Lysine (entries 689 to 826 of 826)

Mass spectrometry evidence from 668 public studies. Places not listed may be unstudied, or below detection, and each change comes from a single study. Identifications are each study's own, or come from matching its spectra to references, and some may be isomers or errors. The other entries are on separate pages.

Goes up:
• BCS vs vehicle — human NALM6 leukemia cells — 4.7x (n=3)
• BCS vs vehicle — human NALM6 leukemia cells — 2.2x (n=3)
• BCS copper chelation (6-8 days) vs vehicle — human NALM6 B-cell acute lymphoblastic leukemia cells — 1.7x (n=3)
• carboplatin-resistant vs parental — human OVCAR-5 cells — 1.8x (n=3)
• tamoxifen-induced GPX4 knockout (72 h) vs untreated — culture medium of Pfa1 mouse embryonic fibroblast cells — 3.8x (n=5)
• Prdx2 knockout vs wild type, biotin-negative cells at 15 days — red blood cells of adult male C57BL/6 mice — 1.5x (n=4)
• SC144 vs vehicle, both in monocrotaline rats — right ventricular free wall of adult male rats — 1.7x (n=10)
• soaked 5 h vs control (unsoaked) seeds — seeds of cowpea (Vigna unguiculata) — 2x (n=3)
• germinated 24 h (30 °C, 6 h light, 110% water) vs soaked 5 h — seeds of cowpea (Vigna unguiculata) — 4.6x (n=3)
• 35 °C vs 25 °C germination, both dark and 80% water — seeds of cowpea (Vigna unguiculata) — 6.1x (n=3)
• early imbibition at 25°C (12 h) vs dry seeds — seeds of Lens culinaris cv. Anicia — 2.4x (n=3)
• late (24 h) vs early (12 h) imbibition at 25°C — seeds of Lens culinaris cv. Anicia — 1.9x (n=3)
• early imbibition at 30°C (8 h) vs dry seeds — seeds of Lens culinaris cv. Anicia — 2.9x (n=3)
• late (24 h) vs early (8 h) imbibition at 30°C — seeds of Lens culinaris cv. Anicia — 1.5x (n=3)
• acc1-5 mutant vs wild type — 12-day-old Arabidopsis thaliana Col-0 seedlings — 2.5x (n=7)
• muscle insulin receptor and IGF-1 receptor double knockout vs control — skeletal muscle of mice — 2.1x (n=6)
• muscle quintuple knockout (IR, IGF1R, FoxO1/3/4) vs control — skeletal muscle of mice — 2.3x (n=6)
• ZT22 vs ZT10 in wild type — quadriceps muscle of 8-month-old male mice — 7.4x (n=3)
• cysteine-rich diet vs purified control diet — small intestine of adult mice — 1.5x (n=7)
• maturity period vs expansion period — son bulbs of field-grown Corydalis yanhusuo — 3.2x (n=3)
• 9 Gy irradiation vs not irradiated, both saline-infused — spleen of mice — 1.8x (n=4)
• 10 Gy irradiation vs not irradiated, both saline-infused — spleen of mice — 1.7x (n=4)
• 11 Gy irradiation vs not irradiated, both saline-infused — spleen of mice — 1.8x (n=4)
• 96 h incubation with 13C7,15N-homarine vs T0 with 13C7,15N-homarine — particulate microbial community from surface seawater at a North Pacific station near 19°N — 5.1x (n=3)
• 96 h incubation with 13C7,15N-homarine vs T0 with 13C7,15N-homarine — particulate microbial community from surface seawater at an equatorial North Pacific station near 2.6°N — 6x (n=3)
• 22 h cold ischemia vs no ischemia, urine from second hour of perfusion — urine from isolated normothermically perfused pig kidneys — 2.5x (n=6)
• cholelithiasis with Liver-Gallbladder Damp-Heat syndrome vs healthy — urine of adults with cholelithiasis vs urine of adults — 2x (n=28)
• cows with metritis vs matched cows without metritis, on the day of metritis diagnosis — uterine fluid of Holstein dairy cows — 2x (n=52)
• tyrosine-depleted vs complete holidic medium, both with 40% total amino acids — whole bodies of adult female Canton-S Drosophila melanogaster — 1.6x (n=6)
• human IMPDH2 S160del overexpression vs uninjected — whole stage 41 Xenopus tropicalis tadpoles — 2x (n=5)
• human IMPDH2 S160del vs wild-type human IMPDH2 overexpression — whole stage 41 Xenopus tropicalis tadpoles — 2.1x (n=5)

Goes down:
• 120 min vs 0 min of insulin infusion, late fasting — blood plasma of fasting northern elephant seals — 1.7x (n=5)
• human amylin transgenic (HIP) vs wild type — plasma of 1-year-old rats — 1.8x (n=10)
• GHR knockout vs wild type — plasma of fasted young adult female mice of the global GHR knockout line — 1.7x (n=8)
• Snell dwarf vs normal — plasma of fasted young adult female mice of the Snell line — 2x (n=8)
• long-chain triglyceride ketogenic diet vs control diet — plasma of mice bearing WM3311 human melanoma xenografts — 1.6x (n=10)
• LCT-MCT ketogenic diet vs control diet — plasma of mice bearing WM3311 human melanoma xenografts — 1.8x (n=10)
• long-chain triglyceride ketogenic diet vs control diet — plasma of mice bearing WM47 human melanoma xenografts — 1.7x (n=7)
• septic shock vs ambulatory controls — plasma from adult humans — 1.7x (n=19)
• depression symptoms vs no depression symptoms, in postmenopausal women — plasma of postmenopausal women — 1.6x (n=31)
• lysine alpha-oxidase (150 U/kg, 7 h) vs PBS — blood plasma of Aldh7a1-/- mice fed a 0.9% lysine diet — 600x (n=3)
• 16 h fast vs fed, SIRT1 overexpression — serum of 15-month-old male mice — 1.7x (n=7)
• immediately after race walking vs before exercise — serum of male student race walkers — 1.6x (n=19)
• STZ plus high-fat diet (STAM) vs control at 7 weeks of age — serum of male C57BL/6 STAM-model mice at 7 weeks of age — 2x (n=5)
• lysine alpha-oxidase (150 U/kg, 7 h) vs PBS — brain of Aldh7a1-/- mice fed a 0.9% lysine diet — 4.4x (n=3)
• workers aged 5 days vs newly emerged workers — brains of honeybee workers — 2.2x (n=15)
• nurses aged 7-10 days vs newly emerged workers — brains of honeybee workers — 2.5x (n=15)
• new foragers vs newly emerged workers — brains of honeybee workers — 2.1x (n=11)
• experienced foragers vs newly emerged workers — brains of honeybee workers — 2.5x (n=11)
• cultivar Kasalath (indica) vs cultivar Nipponbare (japonica) — mature seeds (caryopses) of rice — 2.1x (n=4)
• metronidazole vs placebo, both on high-fat diet — cecal contents of C57BL/6J mice — 3.4x (n=4)
• vancomycin vs placebo, both on high-fat diet — cecal contents of C57BL/6J mice — 3.1x (n=4)
• five-member bacterial community vs germ-free — cecal contents of adult male Swiss Webster mice — 2.2x (n=9)
• simplified microbiota colonization vs germ-free — cecum content of 12-week-old mice — 4.3x (n=8)
• SPF microbiota colonization vs germ-free — cecum content of 12-week-old mice — 5.2x (n=7)
• amoxicillin vs vehicle — luminal contents of the cecum of C57BL/6 mice — 1.6x (n=6)
• 129S6 vs C57BL/6J — cecal contents of male 129S6 mice fed a high-fat diet vs cecal contents of male C57BL/6J mice fed a high-fat diet — 1.6x (n=6)
• fiber-rich vs fiber-free diet, both colonized with 14SM — cecal contents of BALB/c mice colonized with a 14-member synthetic human gut microbiota — 8.9x (n=4)
• 14SM colonization vs germ-free, both on fiber-rich diet — cecal contents of BALB/c mice colonized with a 14-member synthetic human gut microbiota vs cecal contents of germ-free BALB/c mice — 3.7x (n=4)
• Fragile X syndrome vs typically developing — postmortem cortex of adult human males — 2.1x (n=6)
• CNS leukemia vs healthy control — cerebrospinal fluid of adult NOD-SCID mice — 1.7x (n=4)
• streptozotocin-induced type 1 diabetes vs vehicle — cortex of microwave-fixed adult mice — 1.6x (n=7)
• concanamycin A vs DMSO, wild-type — Saccharomyces cerevisiae cells grown in YPAD medium — 10x (n=4)
• concanamycin A vs DMSO, wild-type — Saccharomyces cerevisiae cells grown in SD medium with leucine — 5.2x (n=3)
• 5% D-tagatose vs no D-tagatose, both with 0.2% glucose — Streptococcus gordonii DL1 cells grown in chemically defined medium with 0.2% glucose — 2.3x (n=4)
• Flavonifractor plautii culture vs uninoculated medium — culture supernatant of Flavonifractor plautii grown anaerobically in modified BHI broth vs uninoculated modified BHI broth processed like culture supernatants — 330x (n=4)
• 48 h vs 6 h of growth in CHG medium — anaerobic liquid cultures of Fusobacterium nucleatum (cells and medium) — 120x (n=3)
• 48 h vs 6 h of growth in Gifu medium — anaerobic liquid cultures of Fusobacterium nucleatum (cells and medium) — 43x (n=3)
• 48 h vs 6 h of growth in Mega medium — anaerobic liquid cultures of Fusobacterium nucleatum (cells and medium) — 82x (n=3)
• homarine vs glucose — Ruegeria pomeroyi DSS-3 cells collected on filters from glucose minimal medium cultures — 9.4x (n=3)
• medium after 48 h of activated T cell culture vs blank medium at 48 h — culture medium conditioned by activated mouse OT-I CD8+ T cells vs cell culture medium without cells, incubated for 48 h — 6.9x (n=3)
• SHIN1 plus inosine vs SHIN1 alone (48 h) — lineage-depleted erythroid progenitor cells from E14.5 mouse fetal liver, expanded in culture — 1.7x (n=3)
• Bacteroides acidifaciens colonization vs germ-free — feces of germ-free C57BL/6 mice — 3.3x (n=4)
• Clostridia consortium colonization vs germ-free — feces of germ-free C57BL/6 mice — 1.7x (n=4)
• Escherichia coli colonization vs germ-free — feces of germ-free C57BL/6 mice — 2.5x (n=3)
• clindamycin with placebo (end of 21-day treatment) vs baseline — feces of healthy adult domestic shorthair research cats — 2.6x (n=4)
• clindamycin with synbiotic (end of 21-day treatment) vs baseline — feces of healthy adult domestic shorthair research cats — 4x (n=7)
• high-cellulose purified diet vs low-fiber purified diet, both with anti-PD-1 — feces of female C57BL/6J mice bearing subcutaneous tumors — 2.2x (n=6)
• 7 days hindlimb immobilization vs control — gastrocnemius muscle of 11-week-old male C57BL/6J mice — 1.6x (n=4)
• FoxO1 transgenic vs wild type — gastrocnemius muscle of 11-week-old male C57BL/6J mice — 1.9x (n=4)
• day 1 workers vs newly emerged workers (day 0) — guts (crop removed) of Apis mellifera worker honeybees — 2.4x (n=15)
• day 3 workers vs newly emerged workers (day 0) — guts (crop removed) of Apis mellifera worker honeybees — 2.2x (n=15)
• day 5 workers vs newly emerged workers (day 0) — guts (crop removed) of Apis mellifera worker honeybees — 3.1x (n=15)
• nurse workers (days 7-10) vs newly emerged workers (day 0) — guts (crop removed) of Apis mellifera worker honeybees — 2.3x (n=15); this study has 2 more such comparisons
• human amylin transgenic (HIP) vs wild type — heart tissue of 1-year-old rats — 5.3x (n=8)
• 5 mM N-methyl-arginine vs PBS vehicle, in sgTomato control cells — human HEK293 cells grown in DMEM with 10% dialyzed FBS — 3x (n=4)
• 10 mM N-methyl-arginine vs PBS vehicle, in sgTomato control cells — human HEK293 cells grown in DMEM with 10% dialyzed FBS — 4.7x (n=3)
• 20 mM N-methyl-arginine vs PBS vehicle, in sgTomato control cells — human HEK293 cells grown in DMEM with 10% dialyzed FBS — 8.1x (n=3)
• 5 mM N-methyl-arginine vs PBS vehicle, in ALDH7A1 knockout cells — human HEK293 cells grown in DMEM with 10% dialyzed FBS — 2.7x (n=3); this study has 2 more such comparisons
• SNAT2 knockout (no doxycycline) vs SNAT2 re-expressed (doxycycline) — mouse HY15549 iSNAT2 KPC pancreatic cancer cells (endogenous Slc38a2 deleted, dox-inducible human SLC38A2) — 1.9x (n=5)
• indolmycin vs untreated, 78 h after drug administration (second cycle, 34 hpi) — P. falciparum 3D7-infected human erythrocyte cultures — 1.5x (n=3)
• indolmycin vs untreated, 88 h after drug administration (second cycle, 44 hpi) — P. falciparum 3D7-infected human erythrocyte cultures — 1.7x (n=3)
• compound 25 vs DMSO — magnet-purified trophozoite-stage Plasmodium falciparum 3D7-infected human red blood cells — 1.9x (n=4)
• AZD0156 (10x IC50, 2.5 h) vs no drug — magnetically purified Plasmodium falciparum 3D7-infected red blood cells — 2.8x (n=3)
• ZY19489 (10x IC50, 2.5 h) vs no drug — MACS-purified trophozoite-stage Plasmodium falciparum Dd2 infected red blood cells — 1.9x (n=3)
• tadalafil analogue compound 19 (10x IC50, 2.5 h) vs DMSO — magnet-purified Plasmodium falciparum 3D7-infected human red blood cells — 3.4x (n=3, technical repeats)
• tadalafil analogue compound 33 (10x IC50, 2.5 h) vs DMSO — magnet-purified Plasmodium falciparum 3D7-infected human red blood cells — 2.3x (n=3, technical repeats)
• tadalafil analogue compound 35 (10x IC50, 2.5 h) vs DMSO — magnet-purified Plasmodium falciparum 3D7-infected human red blood cells — 3.4x (n=3, technical repeats)
• Dars2 knockout vs control, both Dars2 fl/fl mice given tamoxifen — intestinal epithelial cells from the proximal small intestine of adult Dars2 fl/fl mice — 1.6x (n=8)
• severe hyperglycemia (streptozotocin diabetes, standard insulin) vs non-diabetic control — kidney cortex of male Sprague Dawley rats — 1.5x (n=12)
• 60 min warm ischemia vs no ischemia, after 240 min of perfusion — perfusate of isolated pig kidneys perfused normothermically with autologous whole blood — 2x (n=6)
• 60 min warm ischemia vs no ischemia, after 60 min of perfusion — perfusate of isolated pig kidneys perfused normothermically with autologous whole blood — 1.6x (n=6)
• warm ischemia vs control kidneys, at 4 h of perfusion — red blood cell based perfusate of isolated normothermically perfused pig kidneys — 2.4x (n=3)
• cold ischemia vs control kidneys, at 4 h of perfusion — red blood cell based perfusate of isolated normothermically perfused pig kidneys — 1.7x (n=3)
• warm ischemia vs control kidneys, at 1 h of perfusion — red blood cell based perfusate of isolated normothermically perfused pig kidneys — 2.3x (n=3)
• low-nutrient diet vs standard diet, in control larvae — whole wandering third-instar larvae of Drosophila melanogaster carrying daGAL4 driver only — 2.5x (n=5)
• drought for 14 days vs well-watered, hda6 mutant — rosette leaves of 3-week-old Arabidopsis thaliana Col-0 (DR5 line) plants — 1.6x (n=4)
• day 21 vs day 7 after birth — liver of C57BL/6 mice — 3.4x (n=5)
• day 28 vs day 7 after birth — liver of C57BL/6 mice — 3.5x (n=5)
• day 56 vs day 7 after birth — liver of C57BL/6 mice — 3x (n=5)
• acute 1% CCl4 vs olive oil control — liver of mice — 1.6x (n=6)
• CSF1-Fc vs saline, both after 24 h fast — liver of adult male C57BL/6J mice — 1.6x (n=4)
• inosine vs vehicle, both in 2,000 nM folic acid — mouse erythroleukemia (MEL) cells — 1.9x (n=3)
• inosine vs vehicle, both in 100 nM folic acid — mouse erythroleukemia (MEL) cells — 1.7x (n=3)
• long-chain triglyceride ketogenic diet vs control diet — WM3000 human melanoma xenograft tumors in mice — 1.6x (n=12)
• LCT-MCT ketogenic diet vs control diet — WM3000 human melanoma xenograft tumors in mice — 1.7x (n=12)
• BCS plus copper chloride vs BCS alone — human NALM6 leukemia cells — 1.7x (n=3)
• bilirubin (41 µM, 8 h) vs DMSO, infected cells — human red blood cells cultured in vitro — 1.8x (n=5)
• bilirubin (41 µM, 12 h) vs DMSO, infected cells — human red blood cells cultured in vitro — 1.9x (n=5)
• 20 days vs 8 days after biotin labelling, Prdx2 knockout biotin-labelled cells — red blood cells of adult male C57BL/6 mice — 1.9x (n=4)
• streptozotocin-induced diabetes (12 weeks) vs vehicle control — retina of C57BL/6 mice — 1.5x (n=5)
• nitrogen deficiency vs nitrogen sufficient, both well watered — shoots of Arabidopsis thaliana accession Col-0 — 2x (n=6)
• nitrogen deficiency vs nitrogen sufficient, both well watered — shoots of Arabidopsis thaliana accession Bur-0 — 1.9x (n=7)
• nitrogen deficiency vs nitrogen sufficient, both well watered — shoots of Arabidopsis thaliana accession Cvi-0 — 2x (n=7)
• rotenone and malonate added to 9 uM palmitate vs 9 uM palmitate alone, both at 20 min — extramitochondrial buffer of isolated skeletal muscle mitochondria from C57BL/6J mice — 1.9x (n=5)
• 20 min vs 0 min of incubation with 2.4 µM palmitic acid — mitochondria isolated from skeletal muscle of female C57BL/6J mice, incubated in vitro with substrates — 3.6x (n=5)
• radiation plus nanoparticle therapy vs radiation alone — Gr1-positive tumor-associated myeloid cells isolated by magnetic beads from brain tumors of glioma-bearing mice — 1.6x (n=3)
• Clostridium sporogenes mono-colonization vs germ-free — urine of adult male Swiss Webster mice — 3.9x (n=3)
• males vs females, both 5 days old — whole adult Drosophila melanogaster flies — 2x (n=3)
• males vs females, both 5 days old — whole adult Drosophila sechellia flies — 3x (n=3)

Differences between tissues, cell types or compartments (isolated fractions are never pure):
• ccRCC tumour vs adjacent normal kidney, both sampled intraoperatively in vivo — Homo sapiens — 1.9x higher (n=5)
• kidney vs liver — Mus musculus — 2.2x lower (n=3)
• kidney vs heart — Mus musculus — 2.8x lower (n=8)
• liver vs kidney — Mus musculus — 2x higher (n=3)
• lung vs heart — Mus musculus — 2x lower (n=7)
• 175 m vs deep chlorophyll maximum — suspended particulate matter from the North Pacific Subtropical Gyre collected on 0.2 um filters — 2x lower (n=33)
• CNS vs spleen, on copper replete diet — Homo sapiens — 1.6x higher (n=6)
• son bulb vs mother bulb, expansion period — Corydalis yanhusuo — 2x higher (n=3)